Caenorhabditis elegans numr-2 – NUclear localized Metal Responsive

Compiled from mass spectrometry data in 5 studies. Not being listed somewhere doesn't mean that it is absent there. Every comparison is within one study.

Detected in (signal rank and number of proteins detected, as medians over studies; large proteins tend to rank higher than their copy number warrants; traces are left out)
- adult worm  no. 460 of 1900 (1 study)

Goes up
- single whole adult Caenorhabditis elegans worms; adult day 10 vs adult day 1: 3.8x (n=10)
- single whole adult Caenorhabditis elegans worms; adult day 5 vs adult day 1: 2.6x (n=11)
- whole L1 larvae of Caenorhabditis elegans (wild type N2); UV-B (60 mJ/cm2, 6 h) vs mock treatment: 43x (n=5)
- insoluble protein aggregates from Caenorhabditis elegans; day 6 vs day 0, wild type: 57x (n=3)
- whole adult C. elegans worms; day 5 vs day 1 of adulthood, wild type: 1.7x (n=4)
- whole adult C. elegans worms; day 15 vs day 1 of adulthood, wild type: 3.3x (n=4)
- whole adult Caenorhabditis elegans worms fed E. coli HT115; tif-1A RNAi vs control RNAi at adult day 12: 10x (n=5)

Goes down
- whole adult C. elegans worms; daf-2(e1370) vs wild type, both at day 15 of adulthood: 3.7x (n=4)